Title: TG 18:0_20:4_22:4

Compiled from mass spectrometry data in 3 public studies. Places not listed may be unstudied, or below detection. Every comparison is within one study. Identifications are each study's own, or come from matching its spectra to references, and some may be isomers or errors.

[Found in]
- pancreatic tumor cancer cells (Mus musculus) — 1 study
- bone marrow-derived macrophages (Mus musculus) — 1 study
- blood plasma (Rattus norvegicus) — 1 study

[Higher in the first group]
- blood plasma of rats fed a high-fat diet vs blood plasma of rats fed a low-fat control diet | high-fat diet vs low-fat control diet, before meal | 3.7× (n=10)
- blood plasma of rats fed a high-fat diet vs blood plasma of rats fed a low-fat control diet | high-fat diet vs low-fat control diet, after meal | 1.9× (n=10)

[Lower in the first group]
- blood plasma of rats fed a high-fat diet | after meal vs before meal, high-fat diet | 1.7× (n=10)